**grxD (Glutaredoxin 4) in Escherichia coli**

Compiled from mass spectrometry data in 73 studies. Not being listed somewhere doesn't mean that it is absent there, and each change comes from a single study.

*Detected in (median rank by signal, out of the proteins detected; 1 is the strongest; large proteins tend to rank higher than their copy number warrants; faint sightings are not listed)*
cultured cells (Escherichia coli with Escherichia phage hildybeyeler); no. 220 of 2400 (1 study)
cultured cells; no. 340 of 1700 (63 studies, middle half 220 to 510)
cultured cells (Escherichia coli with Eggerthella lenta); no. 360 of 1300 (1 study)
cultured cells (Escherichia coli with Escherichia virus T7); no. 550 of 2700 (1 study)
biofilm; no. 480 of 2100 (2 studies, 480 to 490)
cultured cells (Escherichia coli with Piromyces finnis); no. 520 of 1600 (1 study)
SNU-C5 cells (Homo sapiens with Escherichia coli); no. 5600 of 9100 (1 study)

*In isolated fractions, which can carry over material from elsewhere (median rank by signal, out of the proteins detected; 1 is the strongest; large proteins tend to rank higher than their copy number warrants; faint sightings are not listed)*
cultured cells, soluble fraction; no. 120 of 2100 (1 study)
cultured cells, insoluble fraction; no. 180 of 1600 (2 studies, 140 to 220)

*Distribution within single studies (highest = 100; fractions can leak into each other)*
fractions of cultured cells: Tris-soluble fraction 100, Tris/Triton X-100-soluble fraction 33

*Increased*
aerobic vs anaerobic growth, wild type — Escherichia coli K-12 MG1655 cells grown in MOPS glucose minimal medium — 1.5x (n=3)
90 min outgrowth vs stationary phase (0 min) — Escherichia coli K-12 cells growing in LB — 2.9x (n=2)
exponential phase vs lag phase — Escherichia coli K-12 DH5α cells grown in M9LB medium — 1.4x (n=3)
exponential phase vs lag phase — OOPS interphase (protein-RNA adducts) from UV-cross-linked Escherichia coli K-12 DH5α cells grown in M9LB medium — 1.6x (n=3)
tusA deletion vs wild type — Escherichia coli BW25113 cells grown anaerobically in LB with nitrate — 1.5x (n=3)
mnmA deletion vs wild type — Escherichia coli BW25113 cells grown anaerobically in LB with nitrate — 1.6x (n=3)
corramycin (0.125x MIC) vs DMSO — Escherichia coli ATCC 25922 cells grown in LB to early stationary phase — 1.7x (n=4)

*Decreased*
periplasmic hGH production (PhoA signal peptide) vs empty vector — Escherichia coli W3110 Δrha cells carrying a rhamnose-inducible expression vector, grown in LB — quantified only in empty vector (n=3)
nanopillar surface NW-850-5 vs smooth titanium control surface — Escherichia coli K12 cells recovered from titanium discs after 24 h — 1.4x (n=3)
fur deletion vs wild type, anaerobic growth — uropathogenic Escherichia coli CFT073 cells grown in MOPS glucose minimal medium — 2.1x (n=3)
fur deletion vs wild type, anaerobic growth — Escherichia coli K-12 MG1655 cells grown in MOPS glucose minimal medium — 2.1x (n=3)
fur deletion vs wild type, aerobic growth — Escherichia coli K-12 MG1655 cells grown in MOPS glucose minimal medium — 3.1x (n=3)
early stationary phase vs exponential phase — Escherichia coli K-12 DH5α cells grown in M9LB medium — 1.9x (n=3)
5x rnpA49 amplification vs rnpA49 parent, both at 40 C — Escherichia coli K-12 MG1655 cultures — 1.9x (n=2)
evolved clones after 18 rounds of adaptive evolution vs starting unevolved strain — engineered fermentation-deficient Escherichia coli CM15 strain expressing the rBOX fatty-alcohol pathway, grown on glucose in M9 medium — 2.1x (n=3)

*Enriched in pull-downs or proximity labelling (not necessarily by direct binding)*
DXPS-ABP 1 adduct pull-down vs biotin control — pull-downs from Escherichia coli MG1655 lysate with immobilized DXPS-ABP 1 adducts — 10x (n=3, technical repeats)

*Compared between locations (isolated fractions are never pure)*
Tris/Triton X-100-soluble fraction vs Tris-soluble fraction — Escherichia coli K-12 MG1655 cells grown in LB to early stationary phase — 2.1x lower (n=3)
outer membrane vesicles vs parent whole bacteria — Escherichia coli cultured cells — 50x lower (n=3)